Uncharacterized protein (TGGT1_234380), Toxoplasma gondii

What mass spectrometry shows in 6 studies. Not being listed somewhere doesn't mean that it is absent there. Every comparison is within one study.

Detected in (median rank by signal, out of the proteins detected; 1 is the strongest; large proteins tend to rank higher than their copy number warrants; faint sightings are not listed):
* cultured cells | no. 98 of 2600 (1 study)
* tachyzoites | no. 280 of 4400 (3 studies, 140 to 360)

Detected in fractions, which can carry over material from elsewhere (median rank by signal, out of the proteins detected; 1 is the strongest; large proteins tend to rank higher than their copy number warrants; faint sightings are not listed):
* tachyzoites, vesicle-depleted supernatant | no. 27 of 510 (1 study)
* tachyzoites, secreted proteins | no. 49 of 610 (1 study)

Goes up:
* Toxoplasma gondii infection vs uninfected — cultured human cells — quantified only in infected (n=6)